Plasmodium falciparum PF3D7_1232300 Cytochrome b5, putative

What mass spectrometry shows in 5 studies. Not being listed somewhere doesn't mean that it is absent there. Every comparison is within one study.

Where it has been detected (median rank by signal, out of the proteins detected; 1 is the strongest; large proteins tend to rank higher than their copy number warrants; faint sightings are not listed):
  stage V gametocytes | no. 710 of 2300 (1 study)
  gametocytes | no. 1100 of 4700 (1 study)
  cultured cells | no. 1100 of 3800 (2 studies, 740 to 1400)
  cultured cells (Plasmodium falciparum with Homo sapiens) | no. 1600 of 2500 (1 study)

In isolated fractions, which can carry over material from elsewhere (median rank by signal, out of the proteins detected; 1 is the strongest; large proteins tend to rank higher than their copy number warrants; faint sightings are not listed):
  gametocytes, 35-45% sucrose fraction | no. 150 of 1700 (1 study)
  gametocytes, 45-60% sucrose fraction | no. 190 of 1700 (1 study)
  gametocytes, 25-35% sucrose fraction | no. 220 of 1600 (1 study)